Title: Tagatose

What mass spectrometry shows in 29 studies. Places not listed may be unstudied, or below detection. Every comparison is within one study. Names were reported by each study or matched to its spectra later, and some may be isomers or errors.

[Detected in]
  liver (Mus musculus) | 4 studies
  blood serum (Mus musculus) | 4 studies
  cultured cells (Escherichia coli) | 2 studies
  blood serum (Homo sapiens) | 2 studies
  urine (Homo sapiens) | 2 studies
  cultured cells (Acinetobacter johnsonii) | 1 study
  cultured cells (Acinetobacter radioresistens) | 1 study
  inflorescence (Arabidopsis thaliana) | 1 study
  leaf (Arabidopsis thaliana) | 1 study
  root (Arabidopsis thaliana) | 1 study
  blood serum (Bos indicus) | 1 study
  blood plasma (Bos taurus) | 1 study
  uterine fluid (Bos taurus) | 1 study
  feces (Felis catus) | 1 study
  liver (Homo sapiens) | 1 study
  blood plasma (Homo sapiens) | 1 study
  feces (Homo sapiens) | 1 study
  intestinal lumen (Homo sapiens) | 1 study
  stool (Homo sapiens) | 1 study
  blood plasma (Mus musculus) | 1 study
  blood serum (Mus musculus with Pseudomonas aeruginosa) | 1 study
  bone marrow-derived macrophages (Mus musculus) | 1 study
  feces (Mus musculus) | 1 study
  cecal contents (Mus musculus with Bacteroides thetaiotaomicron with Clostridium sporogenes with Escherichia coli) | 1 study
  cecal contents (Mus musculus with Bacteroides thetaiotaomicron with Clostridium sporogenes with Escherichia coli with Clostridioides difficile) | 1 study
  heart ventricle (Mus musculus) | 1 study
  skeletal muscle (Mus musculus) | 1 study
  subcutaneous adipose tissue (Mus musculus) | 1 study
  heart (Mus musculus) | 1 study
  feces (microbial community with Canis lupus familiaris) | 1 study

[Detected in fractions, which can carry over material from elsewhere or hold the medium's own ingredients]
  cultured cells, culture medium (Acinetobacter johnsonii) | 1 study
  cultured cells, culture medium (Acinetobacter radioresistens) | 1 study
  cultured cells, culture medium (Escherichia coli) | 1 study

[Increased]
  wild-type C. difficile R20291 infection vs uninfected — cecal contents of gnotobiotic Swiss Webster mice colonized with B. thetaiotaomicron, C. sporogenes and E. coli — 2.2× (n=4)
  wild-type vs toxin-deficient C. difficile R20291 infection — cecal contents of gnotobiotic Swiss Webster mice colonized with B. thetaiotaomicron, C. sporogenes and E. coli — 2.7× (n=5)
  clindamycin with placebo (days 26-28) vs baseline — feces of healthy adult domestic shorthair cats — 2.2× (n=8)
  CDAHFD for 1 week vs standard chow diet — liver of adult male C57BL/6J mice — 2.3× (n=6)
  CDAHFD for 8 weeks vs standard chow diet — liver of adult male C57BL/6J mice — 2.6× (n=6)
  CDAHFD for 12 weeks vs standard chow diet — liver of adult male C57BL/6J mice — 2.6× (n=6)

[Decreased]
  24 h fasted vs fed, both saline-treated — serum of adult male mice — 1.9× (n=4)